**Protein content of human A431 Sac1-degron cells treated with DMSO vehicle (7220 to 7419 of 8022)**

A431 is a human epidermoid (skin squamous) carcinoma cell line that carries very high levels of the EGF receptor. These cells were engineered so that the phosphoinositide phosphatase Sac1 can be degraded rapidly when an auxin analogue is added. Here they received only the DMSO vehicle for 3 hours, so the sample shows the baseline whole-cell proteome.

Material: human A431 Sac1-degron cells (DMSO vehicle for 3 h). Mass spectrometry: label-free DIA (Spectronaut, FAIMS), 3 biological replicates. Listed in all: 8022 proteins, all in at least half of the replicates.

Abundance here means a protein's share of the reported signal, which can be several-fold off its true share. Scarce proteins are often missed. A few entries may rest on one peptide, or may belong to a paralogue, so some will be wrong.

ZNF460 (Zinc finger protein 460) [Q14592]: 2.3 ppm; DIAPH3 (Protein diaphanous homolog 3) [Q9NSV4]: 2.3 ppm; LTBP1 (Latent-transforming growth factor beta-binding protein 1) [Q14766]: 2.3 ppm; PPP2R2D (Serine/threonine-protein phosphatase 2A 55 kDa regulatory subunit B delta isoform) [Q66LE6]: 2.3 ppm; TYW3 (tRNA wybutosine-synthesizing protein 3 homolog) [Q6IPR3]: 2.3 ppm; FAM241B (Protein FAM241B) [Q96D05]: 2.3 ppm; MECOM (Histone-lysine N-methyltransferase MECOM) [Q03112]: 2.3 ppm; METTL2B/METTL2A (tRNA N(3)-cytidine methyltransferase METTL2B) [Q6P1Q9]: 2.3 ppm; CRADD (Death domain-containing protein CRADD) [P78560]: 2.3 ppm; ZNF16 (Zinc finger protein 16) [P17020]: 2.3 ppm; FTL (Ferritin light chain) [P02792]: 2.3 ppm; CUTC (Copper homeostasis protein cutC homolog) [Q9NTM9]: 2.3 ppm; SIAH1 (E3 ubiquitin-protein ligase SIAH1) [Q8IUQ4]: 2.3 ppm; BDH2 (Dehydrogenase/reductase SDR family member 6) [Q9BUT1]: 2.3 ppm; RPS6KC1 (Ribosomal protein S6 kinase delta-1) [Q96S38]: 2.3 ppm; ATG13 (Autophagy-related protein 13) [O75143]: 2.3 ppm; INSIG2 (Insulin-induced gene 2 protein) [Q9Y5U4]: 2.3 ppm; GJB3 (Gap junction beta-3 protein) [O75712]: 2.3 ppm.
C1QTNF6 (Complement C1q tumor necrosis factor-related protein 6) [Q9BXI9]: 2.3 ppm; GATA6 (Transcription factor GATA-6) [Q92908]: 2.3 ppm; RRM2B (Ribonucleoside-diphosphate reductase subunit M2 B) [Q7LG56]: 2.3 ppm; MELK (Maternal embryonic leucine zipper kinase) [Q14680]: 2.3 ppm; PYROXD1 (Pyridine nucleotide-disulfide oxidoreductase domain-containing protein 1) [Q8WU10]: 2.3 ppm; TMCC3 (Transmembrane and coiled-coil domain protein 3) [Q9ULS5]: 2.3 ppm; IVNS1ABP (Influenza virus NS1A-binding protein) [Q9Y6Y0]: 2.3 ppm; AAMDC (Mth938 domain-containing protein) [Q9H7C9]: 2.3 ppm; PRDM10 (PR domain zinc finger protein 10) [Q9NQV6]: 2.3 ppm; GGT7 (Glutathione hydrolase 7) [Q9UJ14]: 2.3 ppm; TMEM138 (Transmembrane protein 138) [Q9NPI0]: 2.3 ppm; STK16 (Serine/threonine-protein kinase 16) [O75716]: 2.3 ppm; CASP6 (Caspase-6) [P55212]: 2.3 ppm; LNX2 (Ligand of Numb protein X 2) [Q8N448]: 2.3 ppm; CDC42EP3 (Cdc42 effector protein 3) [Q9UKI2]: 2.3 ppm; KIFAP3 (Kinesin-associated protein 3) [Q92845]: 2.3 ppm; CEP70 (Centrosomal protein of 70 kDa) [Q8NHQ1]: 2.3 ppm; ROGDI (Protein rogdi homolog) [Q9GZN7]: 2.3 ppm.
GABARAP (Gamma-aminobutyric acid receptor-associated protein) [O95166]: 2.3 ppm; PFKFB2 (6-phosphofructo-2-kinase/fructose-2,6-bisphosphatase 2) [O60825]: 2.3 ppm; TAPT1 (Transmembrane anterior posterior transformation protein 1 homolog) [Q6NXT6]: 2.3 ppm; MYSM1 (Deubiquitinase MYSM1) [Q5VVJ2]: 2.3 ppm; CRYBG2 (Beta/gamma crystallin domain-containing protein 2) [Q8N1P7]: 2.2 ppm; BCOR (BCL-6 corepressor) [Q6W2J9]: 2.2 ppm; PERP (p53 apoptosis effector related to PMP-22) [Q96FX8]: 2.2 ppm; ARHGAP32 (Rho GTPase-activating protein 32) [A7KAX9]: 2.2 ppm; PCGF5 (Polycomb group RING finger protein 5) [Q86SE9]: 2.2 ppm; CCNT2 (Cyclin-T2) [O60583]: 2.2 ppm; RPUSD4 (Pseudouridylate synthase RPUSD4, mitochondrial) [Q96CM3]: 2.2 ppm; HGFAC (Hepatocyte growth factor activator serine protease) [Q04756]: 2.2 ppm; APH1A (Gamma-secretase subunit APH-1A) [Q96BI3]: 2.2 ppm; SNF8 (Vacuolar-sorting protein SNF8) [Q96H20]: 2.2 ppm; MBD1 (Methyl-CpG-binding domain protein 1) [Q9UIS9]: 2.2 ppm; PUSL1 (tRNA pseudouridine synthase-like 1) [Q8N0Z8]: 2.2 ppm, found in 2 of 3; SAMD12 (Sterile alpha motif domain-containing protein 12) [Q8N8I0]: 2.2 ppm; SENP7 (Sentrin-specific protease 7) [Q9BQF6]: 2.2 ppm.
MBTPS1 (Membrane-bound transcription factor site-1 protease) [Q14703]: 2.2 ppm; PACS2 (Phosphofurin acidic cluster sorting protein 2) [Q86VP3]: 2.2 ppm; PKNOX1 (Homeobox protein PKNOX1) [P55347]: 2.2 ppm; CENPT (Centromere protein T) [Q96BT3]: 2.2 ppm; NUDT3 (Diphosphoinositol polyphosphate phosphohydrolase 1) [O95989]: 2.2 ppm; B4GALT7 (Beta-1,4-galactosyltransferase 7) [Q9UBV7]: 2.2 ppm; SLC25A33 (Solute carrier family 25 member 33) [Q9BSK2]: 2.2 ppm; OPLAH (5-oxoprolinase) [O14841]: 2.2 ppm; RNF31 (E3 ubiquitin-protein ligase RNF31) [Q96EP0]: 2.2 ppm; EIF2AK1 (Eukaryotic translation initiation factor 2-alpha kinase 1) [Q9BQI3]: 2.2 ppm; E2F8 (Transcription factor E2F8) [A0AVK6]: 2.2 ppm; C9orf72 (Guanine nucleotide exchange factor C9orf72) [Q96LT7]: 2.2 ppm; ADARB1 (Double-stranded RNA-specific editase 1) [P78563]: 2.2 ppm; MAPK8 (Mitogen-activated protein kinase 8) [P45983]: 2.2 ppm; N4BP1 (NEDD4-binding protein 1) [O75113]: 2.2 ppm; LRP6 (Low-density lipoprotein receptor-related protein 6) [O75581]: 2.2 ppm; RCE1 (CAAX prenyl protease 2) [Q9Y256]: 2.2 ppm; TRAPPC2/TRAPPC2B (Trafficking protein particle complex subunit 2) [P0DI81]: 2.2 ppm.
PJA2 (E3 ubiquitin-protein ligase Praja-2) [O43164]: 2.2 ppm; LRRN1 (Leucine-rich repeat neuronal protein 1) [Q6UXK5]: 2.2 ppm; DYNLT2B (Dynein light chain Tctex-type protein 2B) [Q8WW35]: 2.2 ppm; RASA1 (Ras GTPase-activating protein 1) [P20936]: 2.2 ppm; SMPD2 (Sphingomyelin phosphodiesterase 2) [O60906]: 2.2 ppm; ABL1 (Tyrosine-protein kinase ABL1) [P00519]: 2.2 ppm; BACH1 (Transcription regulator protein BACH1) [O14867]: 2.2 ppm; CDCA4 (Cell division cycle-associated protein 4) [Q9BXL8]: 2.2 ppm; SLC39A9 (Zinc transporter ZIP9) [Q9NUM3]: 2.2 ppm; RUBCN (Run domain Beclin-1-interacting and cysteine-rich domain-containing protein) [Q92622]: 2.2 ppm; ARHGEF12 (Rho guanine nucleotide exchange factor 12) [Q9NZN5]: 2.2 ppm; HERPUD2 (Homocysteine-responsive endoplasmic reticulum-resident ubiquitin-like domain member 2 protein) [Q9BSE4]: 2.2 ppm; FZR1 (Fizzy-related protein homolog) [Q9UM11]: 2.2 ppm; ARHGEF17 (Rho guanine nucleotide exchange factor 17) [Q96PE2]: 2.2 ppm; PAPOLG (Poly(A) polymerase gamma) [Q9BWT3]: 2.2 ppm; HMGCR (3-hydroxy-3-methylglutaryl-coenzyme A reductase) [P04035]: 2.2 ppm; ZNF22 (Zinc finger protein 22) [P17026]: 2.2 ppm; TOR2A (Torsin-2A) [Q5JU69]: 2.2 ppm.
PPP1R12C (Protein phosphatase 1 regulatory subunit 12C) [Q9BZL4]: 2.2 ppm; ERICH1 (Glutamate-rich protein 1) [Q86X53]: 2.2 ppm; KLF12 (Krueppel-like factor 12) [Q9Y4X4]: 2.2 ppm; TMEM164 (Transmembrane protein 164) [Q5U3C3]: 2.2 ppm; NCOA1 (Nuclear receptor coactivator 1) [Q15788]: 2.1 ppm; HGF (Hepatocyte growth factor) [P14210]: 2.1 ppm; SH3D19 (SH3 domain-containing protein 19) [Q5HYK7]: 2.1 ppm; CERCAM (Inactive glycosyltransferase 25 family member 3) [Q5T4B2]: 2.1 ppm; SELENON (Selenoprotein N) [Q9NZV5]: 2.1 ppm; ARSK (Arylsulfatase K) [Q6UWY0]: 2.1 ppm; ATL3 (Atlastin-3) [Q6DD88]: 2.1 ppm; NME6 (Nucleoside diphosphate kinase 6) [O75414]: 2.1 ppm; HACD4 (Very-long-chain (3R)-3-hydroxyacyl-CoA dehydratase 4) [Q5VWC8]: 2.1 ppm; IFIT5 (Interferon-induced protein with tetratricopeptide repeats 5) [Q13325]: 2.1 ppm; CNTROB (Centrobin) [Q8N137]: 2.1 ppm; GPR108 (Protein GPR108) [Q9NPR9]: 2.1 ppm; SLC27A3 (Long-chain fatty acid transport protein 3) [Q5K4L6]: 2.1 ppm; TRIM35 (E3 ubiquitin-protein ligase TRIM35) [Q9UPQ4]: 2.1 ppm.
SLC19A2 (Thiamine transporter 1) [O60779]: 2.1 ppm; USP40 (Ubiquitin carboxyl-terminal hydrolase 40) [Q9NVE5]: 2.1 ppm; RAD17 (Cell cycle checkpoint protein RAD17) [O75943]: 2.1 ppm; BRIP1 (Fanconi anemia group J protein) [Q9BX63]: 2.1 ppm; SKA1 (SKA complex subunit 1) [Q96BD8]: 2.1 ppm; WDSUB1 (WD repeat, SAM and U-box domain-containing protein 1) [Q8N9V3]: 2.1 ppm; NOTCH1 (Neurogenic locus notch homolog protein 1) [P46531]: 2.1 ppm; TTC39C (Tetratricopeptide repeat protein 39C) [Q8N584]: 2.1 ppm; MACC1 (Metastasis-associated in colon cancer protein 1) [Q6ZN28]: 2.1 ppm; LRIG2 (Leucine-rich repeats and immunoglobulin-like domains protein 2) [O94898]: 2.1 ppm; ADA (Adenosine deaminase) [P00813]: 2.1 ppm; TNS4 (Tensin-4) [Q8IZW8]: 2.1 ppm; USP38 (Ubiquitin carboxyl-terminal hydrolase 38) [Q8NB14]: 2.1 ppm; CNOT6 (CCR4-NOT transcription complex subunit 6) [Q9ULM6]: 2.1 ppm; TCAF2 (TRPM8 channel-associated factor 2) [A6NFQ2]: 2.1 ppm; RFX5 (DNA-binding protein RFX5) [P48382]: 2.1 ppm; FUCA1 (Tissue alpha-L-fucosidase) [P04066]: 2.1 ppm; KLHDC4 (Kelch domain-containing protein 4) [Q8TBB5]: 2.1 ppm.
KAT5 (Histone acetyltransferase KAT5) [Q92993]: 2.1 ppm; CEP89 (Centrosomal protein of 89 kDa) [Q96ST8]: 2.1 ppm; FHIP1B (FHF complex subunit HOOK-interacting protein 1B) [Q8N612]: 2.1 ppm; COQ4 (Ubiquinone biosynthesis protein COQ4 homolog, mitochondrial) [Q9Y3A0]: 2 ppm; AP5S1 (AP-5 complex subunit sigma-1) [Q9NUS5]: 2 ppm; PGPEP1 (Pyroglutamyl-peptidase 1) [Q9NXJ5]: 2 ppm; SPNS1 (Protein spinster homolog 1) [Q9H2V7]: 2 ppm; RAB2B (Ras-related protein Rab-2B) [Q8WUD1]: 2 ppm; BLOC1S6 (Biogenesis of lysosome-related organelles complex 1 subunit 6) [Q9UL45]: 2 ppm; MPND (MPN domain-containing protein) [Q8N594]: 2 ppm; GCAT (2-amino-3-ketobutyrate coenzyme A ligase, mitochondrial) [O75600]: 2 ppm; DLGAP4 (Disks large-associated protein 4) [Q9Y2H0]: 2 ppm; KDM5B (Lysine-specific demethylase 5B) [Q9UGL1]: 2 ppm; MSL2 (E3 ubiquitin-protein ligase MSL2) [Q9HCI7]: 2 ppm; ARVCF (Splicing regulator ARVCF) [O00192]: 2 ppm; SERPINB13 (Serpin B13) [Q9UIV8]: 2 ppm, found in 2 of 3; KLHL21 (Kelch-like protein 21) [Q9UJP4]: 2 ppm; NGLY1 (Peptide-N(4)-(N-acetyl-beta-glucosaminyl)asparagine amidase) [Q96IV0]: 2 ppm.
KLHL36 (Kelch-like protein 36) [Q8N4N3]: 2 ppm; TBC1D13 (TBC1 domain family member 13) [Q9NVG8]: 2 ppm; NABP1 (SOSS complex subunit B2) [Q96AH0]: 2 ppm; IFT80 (Intraflagellar transport protein 80 homolog) [Q9P2H3]: 2 ppm; ITPKA (Inositol-trisphosphate 3-kinase A) [P23677]: 2 ppm; ATG2B (Autophagy-related protein 2 homolog B) [Q96BY7]: 2 ppm; RNF14 (E3 ubiquitin-protein ligase RNF14) [Q9UBS8]: 2 ppm; GABPB2 (GA-binding protein subunit beta-2) [Q8TAK5]: 2 ppm; CYB561 (Transmembrane ascorbate-dependent reductase CYB561) [P49447]: 2 ppm; C15orf61 (Uncharacterized protein C15orf61) [A6NNL5]: 2 ppm; MAPRE2 (Microtubule-associated protein RP/EB family member 2) [Q15555]: 2 ppm; FANCM (Fanconi anemia group M protein) [Q8IYD8]: 2 ppm; DHRSX (Polyprenol dehydrogenase) [Q8N5I4]: 2 ppm; NBL1 (Neuroblastoma suppressor of tumorigenicity 1) [P41271]: 2 ppm; SUPT20H (Transcription factor SPT20 homolog) [Q8NEM7]: 2 ppm; PIGP (Phosphatidylinositol N-acetylglucosaminyltransferase subunit P) [P57054]: 2 ppm; MCUB (Calcium uniporter regulatory subunit MCUb, mitochondrial) [Q9NWR8]: 2 ppm; CRACDL (CRACD-like protein) [Q6NV74]: 2 ppm.
ZKSCAN8 (Zinc finger protein with KRAB and SCAN domains 8) [Q15776]: 2 ppm; PRKCA (Protein kinase C alpha type) [P17252]: 2 ppm; NR1H2 (Oxysterols receptor LXR-beta) [P55055]: 2 ppm; ADAT2 (tRNA-specific adenosine deaminase 2) [Q7Z6V5]: 2 ppm; ETV3 (ETS translocation variant 3) [P41162]: 2 ppm; LIG4 (DNA ligase 4) [P49917]: 1.9 ppm; MTMR12 (Myotubularin-related protein 12) [Q9C0I1]: 1.9 ppm; SMAD1 (Mothers against decapentaplegic homolog 1) [Q15797]: 1.9 ppm; ARHGAP5 (Rho GTPase-activating protein 5) [Q13017]: 1.9 ppm; GGPS1 (Geranylgeranyl pyrophosphate synthase) [O95749]: 1.9 ppm; FEM1A (Protein fem-1 homolog A) [Q9BSK4]: 1.9 ppm; RFXAP (Regulatory factor X-associated protein) [O00287]: 1.9 ppm; KLHDC2 (Kelch domain-containing protein 2) [Q9Y2U9]: 1.9 ppm; PKHD1 (Fibrocystin) [P08F94]: 1.9 ppm; CDAN1 (Codanin-1) [Q8IWY9]: 1.9 ppm; SOX9 (Transcription factor SOX-9) [P48436]: 1.9 ppm; MALSU1 (Mitochondrial assembly of ribosomal large subunit protein 1) [Q96EH3]: 1.9 ppm; DEF8 (Differentially expressed in FDCP 8 homolog) [Q6ZN54]: 1.9 ppm.
CLASP2 (CLIP-associating protein 2) [O75122]: 1.9 ppm; SMG7 (Nonsense-mediated mRNA decay factor SMG7) [Q92540]: 1.9 ppm; GDPD3 (Lysophospholipase D GDPD3) [Q7L5L3]: 1.9 ppm; PHKA1 (Phosphorylase b kinase regulatory subunit alpha, skeletal muscle isoform) [P46020]: 1.9 ppm; TMEM30B (Cell cycle control protein 50B) [Q3MIR4]: 1.9 ppm; VPS37A (Vacuolar protein sorting-associated protein 37A) [Q8NEZ2]: 1.9 ppm; ZNF654 (Zinc finger protein 654) [Q8IZM8]: 1.9 ppm; TMEM65 (Transmembrane protein 65) [Q6PI78]: 1.9 ppm, found in 2 of 3; KAZN (Kazrin) [Q674X7]: 1.9 ppm; HPS5 (BLOC-2 complex member HPS5) [Q9UPZ3]: 1.9 ppm; NFE2L3 (Nuclear factor erythroid 2-related factor 3) [Q9Y4A8]: 1.9 ppm; ULBP3 (UL16-binding protein 3) [Q9BZM4]: 1.9 ppm; ELAPOR2 (Endosome/lysosome-associated apoptosis and autophagy regulator family member 2) [A8MWY0]: 1.9 ppm; ARFGEF3 (Brefeldin A-inhibited guanine nucleotide-exchange protein 3) [Q5TH69]: 1.9 ppm; ERBB3 (Receptor tyrosine-protein kinase erbB-3) [P21860]: 1.9 ppm; PKD2 (Polycystin-2) [Q13563]: 1.9 ppm; ARHGEF35 (Rho guanine nucleotide exchange factor 35) [A5YM69]: 1.9 ppm; IAH1 (Isoamyl acetate-hydrolyzing esterase 1 homolog) [Q2TAA2]: 1.9 ppm.
CNKSR1 (Connector enhancer of kinase suppressor of ras 1) [Q969H4]: 1.9 ppm; POLR3G (DNA-directed RNA polymerase III subunit RPC7) [O15318]: 1.9 ppm.